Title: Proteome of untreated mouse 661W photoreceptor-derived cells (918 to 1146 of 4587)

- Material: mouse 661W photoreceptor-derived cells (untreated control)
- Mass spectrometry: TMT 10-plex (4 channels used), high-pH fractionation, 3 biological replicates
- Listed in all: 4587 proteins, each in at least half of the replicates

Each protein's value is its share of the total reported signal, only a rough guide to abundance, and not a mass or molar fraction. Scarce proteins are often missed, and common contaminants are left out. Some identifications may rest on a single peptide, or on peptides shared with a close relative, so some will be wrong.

Rank,Gene,Protein name,Share (%),Seen in
918,Igf2r,Cation-independent mannose-6-phosphate receptor,0.025,3/3
919,Wnk1,Serine/threonine-protein kinase WNK1,0.025,3/3
920,Mmut,"Methylmalonyl-CoA mutase, mitochondrial",0.025,3/3
921,Ada,Adenosine deaminase,0.025,3/3
922,Scfd1,Sec1 family domain-containing protein 1,0.025,3/3
923,Itpa,Inosine triphosphate pyrophosphatase,0.025,3/3
924,Nadk2,"NAD kinase 2, mitochondrial",0.025,3/3
925,Oga,Protein O-GlcNAcase,0.025,3/3
926,Myl12a,"Myosin, light chain 12A, regulatory, non-sarcomeric",0.025,3/3
927,Cfl2,Cofilin-2,0.025,3/3
928,Hsd17b4,Peroxisomal multifunctional enzyme type 2,0.024,3/3
929,Ybx1,Y-box-binding protein 1,0.024,3/3
930,Gfus,GDP-L-fucose synthase,0.024,3/3
931,Snx9,Sorting nexin-9,0.024,3/3
932,Idi1,Isopentenyl-diphosphate Delta-isomerase 1,0.024,3/3
933,Cd34,Hematopoietic progenitor cell antigen CD34,0.024,3/3
934,Tor3a,Torsin-3A,0.024,3/3
935,Eif3g,Eukaryotic translation initiation factor 3 subunit G,0.024,3/3
936,Ergic1,Endoplasmic reticulum-Golgi intermediate compartment protein 1,0.024,3/3
937,Flii,Protein flightless-1 homolog,0.024,3/3
938,Hnrnpll,Heterogeneous nuclear ribonucleoprotein L-like,0.024,3/3
939,Pdap1,28 kDa heat- and acid-stable phosphoprotein,0.024,3/3
940,Galk1,Galactokinase,0.024,3/3
941,Arf6,ADP-ribosylation factor 6,0.024,3/3
942,RTRAF,"RNA transcription, translation and transport factor protein",0.024,3/3
943,Srp54,Signal recognition particle subunit SRP54,0.024,3/3
944,Psma2,Proteasome subunit alpha type-2,0.024,3/3
945,Plin2,Perilipin-2,0.024,3/3
946,Prps1,Ribose-phosphate pyrophosphokinase 1,0.024,3/3
947,Mov10,Putative helicase MOV-10,0.024,3/3
948,Stt3a,Dolichyl-diphosphooligosaccharide--protein glycosyltransferase subunit STT3A,0.024,3/3
949,Srp68,Signal recognition particle subunit SRP68,0.024,3/3
950,Anp32b,Acidic leucine-rich nuclear phosphoprotein 32 family member B,0.024,3/3
951,Blmh,Bleomycin hydrolase,0.024,3/3
952,Rpl9,Large ribosomal subunit protein uL6,0.024,3/3
953,Fabp5,Fatty acid-binding protein 5,0.024,3/3
954,Golga4,Golgin subfamily A member 4,0.024,3/3
955,Sec24c,"SEC24 related gene family, member C (S. cerevisiae), isoform CRA_a",0.024,3/3
956,Ero1a,ERO1-like protein alpha,0.024,3/3
957,Gpc1,Glypican-1,0.024,3/3
958,Phb2,Prohibitin-2,0.024,3/3
959,Pfas,Phosphoribosylformylglycinamidine synthase,0.024,3/3
960,Srgap2,SLIT-ROBO Rho GTPase-activating protein 2,0.023,3/3
961,Rfc3,Replication factor C subunit 3,0.023,3/3
962,Slk,STE20-like serine/threonine-protein kinase,0.023,3/3
963,Add3,Gamma-adducin,0.023,3/3
964,Eftud2,116 kDa U5 small nuclear ribonucleoprotein component,0.023,3/3
965,Hmgcl,"Hydroxymethylglutaryl-CoA lyase, mitochondrial",0.023,3/3
966,Ostf1,Osteoclast-stimulating factor 1,0.023,3/3
967,Tfrc,Transferrin receptor protein 1,0.023,3/3
968,Dtymk,Thymidylate kinase,0.023,3/3
969,Uchl3,Ubiquitin carboxyl-terminal hydrolase isozyme L3,0.023,3/3
970,Rpl18a,Large ribosomal subunit protein eL20,0.023,3/3
971,Grpel1,"GrpE protein homolog 1, mitochondrial",0.023,3/3
972,Ap2a1,AP-2 complex subunit alpha-1,0.023,3/3
973,Rab1b,Ras-related protein Rab-1B,0.023,3/3
974,Drg2,Developmentally-regulated GTP-binding protein 2,0.023,3/3
975,Echdc1,Ethylmalonyl-CoA decarboxylase,0.023,3/3
976,Lamb1,Laminin subunit beta-1,0.023,3/3
977,Tpd52,Tumor protein D52,0.023,2/3
978,Ufd1,Ubiquitin recognition factor in ER-associated degradation protein 1,0.023,3/3
979,Ubap2l,Ubiquitin-associated protein 2-like,0.023,3/3
980,Sf3a1,Splicing factor 3A subunit 1,0.023,3/3
981,H2bc7,Histone H2B type 1-F/J/L,0.023,3/3
982,Plbd2,Putative phospholipase B-like 2,0.023,3/3
983,Dut,Deoxyuridine 5'-triphosphate nucleotidohydrolase,0.023,3/3
984,Col5a2,Collagen alpha-2(V) chain,0.023,3/3
985,Ilf3,Interleukin enhancer-binding factor 3,0.023,3/3
986,Ppm1b,Ppm1b protein,0.023,3/3
987,Arpc4,Actin-related protein 2/3 complex subunit 4,0.023,3/3
988,Basp1,Brain acid soluble protein 1,0.023,3/3
989,Cnpy2,Protein canopy homolog 2,0.022,3/3
990,Rps7,Small ribosomal subunit protein eS7,0.022,3/3
991,Pgls,6-phosphogluconolactonase,0.022,3/3
992,Blvrb,Flavin reductase (NADPH),0.022,3/3
993,Plcb3,"1-phosphatidylinositol 4,5-bisphosphate phosphodiesterase beta-3",0.022,3/3
994,Dlg1,Disks large homolog 1,0.022,3/3
995,Parva,Alpha-parvin,0.022,3/3
996,Prpf8,Pre-mRNA-processing-splicing factor 8,0.022,3/3
997,Acot2,"Acyl-coenzyme A thioesterase 2, mitochondrial",0.022,3/3
998,Hnrnpf,Heterogeneous nuclear ribonucleoprotein F,0.022,3/3
999,Cmpk1,UMP-CMP kinase,0.022,3/3
1000,Nck1,SH2/SH3 adapter protein Nck1,0.022,3/3
1001,Nqo1,NAD(P)H dehydrogenase [quinone] 1,0.022,3/3
1002,Eif4g2,Eukaryotic translation initiation factor 4 gamma 2,0.022,3/3
1003,Nup155,Nuclear pore complex protein Nup155,0.022,3/3
1004,Acyp1,Acylphosphatase-1,0.022,3/3
1005,Vps29,Vacuolar protein sorting-associated protein 29,0.022,3/3
1006,Gps1,COP9 signalosome complex subunit 1,0.022,3/3
1007,Ktn1,Kinectin,0.022,2/3
1008,Cndp2,Cytosolic non-specific dipeptidase,0.022,3/3
1009,Nmt1,Glycylpeptide N-tetradecanoyltransferase 1,0.022,3/3
1010,Samd9l,Sterile alpha motif domain-containing protein 9-like,0.022,2/3
1011,Dock11,Dedicator of cytokinesis protein 11,0.022,3/3
1012,Manba,Beta-mannosidase,0.022,3/3
1013,Tmed10,Transmembrane emp24 domain-containing protein 10,0.022,3/3
1014,Eif3f,Eukaryotic translation initiation factor 3 subunit F,0.022,3/3
1015,Pea15,Astrocytic phosphoprotein PEA-15,0.022,3/3
1016,Fundc2,FUN14 domain-containing protein 2,0.022,3/3
1017,Pepd,Xaa-Pro dipeptidase,0.022,3/3
1018,Mtor,Serine/threonine-protein kinase mTOR,0.022,3/3
1019,Eif3m,Eukaryotic translation initiation factor 3 subunit M,0.022,3/3
1020,Pon3,Serum paraoxonase/lactonase 3,0.022,3/3
1021,Rab6a,Ras-related protein Rab-6A,0.022,3/3
1022,Hook3,Protein Hook homolog 3,0.022,3/3
1023,Eif2ak2,"Interferon-induced, double-stranded RNA-activated protein kinase",0.022,3/3
1024,Dlst,"Dihydrolipoyllysine-residue succinyltransferase component of 2-oxoglutarate dehydrogenase complex, mitochondrial",0.022,3/3
1025,Srrt,Serrate RNA effector molecule homolog,0.022,3/3
1026,Serbp1,SERPINE1 mRNA-binding protein 1,0.022,3/3
1027,Hexb,Beta-hexosaminidase subunit beta,0.022,3/3
1028,Swap70,Switch-associated protein 70,0.022,3/3
1029,Acp1,Low molecular weight phosphotyrosine protein phosphatase,0.021,3/3
1030,Rida,2-iminobutanoate/2-iminopropanoate deaminase,0.021,3/3
1031,Mrpl12,Large ribosomal subunit protein bL12m,0.021,3/3
1032,Rps5,Small ribosomal subunit protein uS7,0.021,3/3
1033,Gusb,Beta-glucuronidase,0.021,3/3
1034,Mme,Neprilysin,0.021,3/3
1035,Ercc6l,DNA excision repair protein ERCC-6-like,0.021,3/3
1036,Nek7,Serine/threonine-protein kinase Nek7,0.021,3/3
1037,Capza1,"Capping protein (Actin filament) muscle Z-line, alpha 1",0.021,3/3
1038,Ykt6,Synaptobrevin homolog YKT6,0.021,3/3
1039,Xrcc6,X-ray repair cross-complementing protein 6,0.021,3/3
1040,Itga3,Integrin alpha-3,0.021,3/3
1041,Esyt2,Extended synaptotagmin-2,0.021,3/3
1042,Lasp1,LIM and SH3 domain protein 1,0.021,3/3
1043,Ptpra,Receptor-type tyrosine-protein phosphatase alpha,0.021,3/3
1044,Lman2,Vesicular integral-membrane protein VIP36,0.021,3/3
1045,Cpd,Carboxypeptidase D,0.021,3/3
1046,Hexa,Beta-hexosaminidase subunit alpha,0.021,3/3
1047,Glg1,Golgi apparatus protein 1,0.021,3/3
1048,Usp4,Ubiquitin carboxyl-terminal hydrolase 4,0.021,3/3
1049,Lamb2,Laminin subunit beta-2,0.021,3/3
1050,Zw10,Centromere/kinetochore protein zw10 homolog,0.021,3/3
1051,Adi1,Acireductone dioxygenase,0.021,3/3
1052,Pdcd5,Programmed cell death protein 5,0.021,3/3
1053,Ap3b1,AP-3 complex subunit beta-1,0.021,3/3
1054,Pycr3,Pyrroline-5-carboxylate reductase 3,0.021,3/3
1055,Cops7a,COP9 signalosome complex subunit 7a,0.021,3/3
1056,Sec16a,Protein transport protein Sec16A,0.021,3/3
1057,Clpp,"ATP-dependent Clp protease proteolytic subunit, mitochondrial",0.021,3/3
1058,Rpl14,Large ribosomal subunit protein eL14,0.021,3/3
1059,Slfn9,Schlafen family member 9,0.021,3/3
1060,Hdac1,Histone deacetylase 1,0.021,3/3
1061,Gsr,"Glutathione reductase, mitochondrial",0.021,3/3
1062,Lamp1,Lysosome-associated membrane glycoprotein 1,0.021,3/3
1063,Ncbp1,Nuclear cap-binding protein subunit 1,0.021,3/3
1064,Timm44,Mitochondrial import inner membrane translocase subunit TIM44,0.021,3/3
1065,Puf60,Poly(U)-binding-splicing factor PUF60,0.021,2/3
1066,Itsn1,Intersectin-1,0.021,3/3
1067,Ptbp1,Polypyrimidine tract-binding protein 1,0.021,3/3
1068,Mtdh,Protein LYRIC,0.02,3/3
1069,Anapc1,Anaphase-promoting complex subunit 1,0.02,3/3
1070,Nap1l4,Nucleosome assembly protein 1-like 4,0.02,3/3
1071,Col6a2,Collagen alpha-2(VI) chain,0.02,3/3
1072,Xpo7,Exportin-7,0.02,3/3
1073,Pabpc4,Polyadenylate-binding protein,0.02,3/3
1074,Akt1,RAC-alpha serine/threonine-protein kinase,0.02,3/3
1075,Clpx,"ATP-dependent clpX-like chaperone, mitochondrial",0.02,3/3
1076,Tubb3,Tubulin beta-3 chain,0.02,3/3
1077,Dnmt1,DNA (cytosine-5)-methyltransferase 1,0.02,3/3
1078,Glo1,Lactoylglutathione lyase,0.02,3/3
1079,Fmnl3,Formin-like protein 3,0.02,3/3
1080,Get3,ATPase GET3,0.02,3/3
1081,Gls,"Glutaminase kidney isoform, mitochondrial",0.02,3/3
1082,Bag3,BAG family molecular chaperone regulator 3,0.02,3/3
1083,Anxa4,Annexin A4,0.02,3/3
1084,Sh3bgrl3,SH3 domain-binding glutamic acid-rich-like protein 3,0.02,3/3
1085,Sec13,Protein SEC13 homolog,0.02,3/3
1086,Inpp1,Inositol polyphosphate 1-phosphatase,0.02,3/3
1087,Lima1,LIM domain and actin-binding protein 1,0.02,3/3
1088,Csad,Cysteine sulfinic acid decarboxylase,0.02,3/3
1089,Sod2,"Superoxide dismutase [Mn], mitochondrial",0.02,3/3
1090,Hspa12a,Heat shock 70 kDa protein 12A,0.02,3/3
1091,Rpl11,Large ribosomal subunit protein uL5,0.02,2/3
1092,Hells,Lymphocyte-specific helicase,0.02,3/3
1093,Lrpap1,Alpha-2-macroglobulin receptor-associated protein,0.02,3/3
1094,Eif2a,Eukaryotic translation initiation factor 2A,0.02,3/3
1095,Plcd1,"1-phosphatidylinositol 4,5-bisphosphate phosphodiesterase delta-1",0.02,3/3
1096,Camk1,Calcium/calmodulin-dependent protein kinase type 1,0.02,3/3
1097,Ptpn11,Tyrosine-protein phosphatase non-receptor type 11,0.02,2/3
1098,Acap2,"Arf-GAP with coiled-coil, ANK repeat and PH domain-containing protein 2",0.02,3/3
1099,Naa25,"N-alpha-acetyltransferase 25, NatB auxiliary subunit",0.02,3/3
1100,Gsta4,Glutathione S-transferase A4,0.02,3/3
1101,Nt5c,"5'(3')-deoxyribonucleotidase, cytosolic type",0.02,3/3
1102,Ube2m,NEDD8-conjugating enzyme Ubc12,0.02,3/3
1103,Gatd3,"Glutamine amidotransferase-like class 1 domain-containing protein 3, mitochondrial",0.02,3/3
1104,Spart,Spartin,0.02,3/3
1105,Psmd7,26S proteasome non-ATPase regulatory subunit 7,0.02,3/3
1106,Fen1,Flap endonuclease 1,0.02,3/3
1107,Pgm3,Phosphoacetylglucosamine mutase,0.02,3/3
1108,Rpl15,Large ribosomal subunit protein eL15,0.02,3/3
1109,Add1,Alpha-adducin,0.02,3/3
1110,Naa50,N-alpha-acetyltransferase 50,0.02,3/3
1111,Ctsa,Lysosomal protective protein,0.02,3/3
1112,Dbi,Acyl-CoA-binding protein,0.02,2/3
1113,Pcolce,Procollagen C-endopeptidase enhancer 1,0.02,3/3
1114,Fxr1,RNA-binding protein FXR1,0.02,3/3
1115,Sqor,"Sulfide:quinone oxidoreductase, mitochondrial",0.02,3/3
1116,Rps15,Small ribosomal subunit protein uS19,0.02,3/3
1117,Bcar1,Breast cancer anti-estrogen resistance protein 1,0.02,3/3
1118,Txlna,Alpha-taxilin,0.02,3/3
1119,Arpin,Arpin,0.02,3/3
1120,Myo9b,Unconventional myosin-IXb,0.02,3/3
1121,Ptgs1,Prostaglandin G/H synthase 1,0.02,3/3
1122,Atp6v1b2,"V-type proton ATPase subunit B, brain isoform",0.02,3/3
1123,Naxe,NAD(P)H-hydrate epimerase,0.02,3/3
1124,Dock1,Dedicator of cytokinesis protein 1,0.02,3/3
1125,Myo1e,Unconventional myosin-Ie,0.02,3/3
1126,Rbbp4,Histone-binding protein RBBP4,0.02,3/3
1127,Brox,BRO1 domain-containing protein BROX,0.019,3/3
1128,Psmb7,Proteasome subunit beta type-7,0.019,3/3
1129,Eif2b1,Translation initiation factor eIF2B subunit alpha,0.019,3/3
1130,Qdpr,Dihydropteridine reductase,0.019,3/3
1131,Ube2k,Ubiquitin-conjugating enzyme E2 K,0.019,3/3
1132,Sec61a1,Protein transport protein Sec61 subunit alpha isoform 1,0.019,3/3
1133,Hip1,Huntingtin-interacting protein 1,0.019,3/3
1134,Pcyt1a,Choline-phosphate cytidylyltransferase A,0.019,3/3
1135,Ubqln1,Ubiquilin-1,0.019,3/3
1136,Acss2,"Acetyl-coenzyme A synthetase, cytoplasmic",0.019,3/3
1137,Igf2bp2,Insulin-like growth factor 2 mRNA-binding protein 2,0.019,3/3
1138,Ampd2,AMP deaminase 2,0.019,3/3
1139,Rps14,Small ribosomal subunit protein uS11,0.019,3/3
1140,Cadm1,Cell adhesion molecule 1,0.019,3/3
1141,Eif3k,Eukaryotic translation initiation factor 3 subunit K,0.019,3/3
1142,Unc45a,Protein unc-45 homolog A,0.019,3/3
1143,Arih1,E3 ubiquitin-protein ligase ARIH1,0.019,3/3
1144,Dnajb1,DnaJ homolog subfamily B member 1,0.019,3/3
1145,P4ha2,Prolyl 4-hydroxylase subunit alpha-2,0.019,3/3
1146,Elac2,Zinc phosphodiesterase ELAC protein 2,0.019,3/3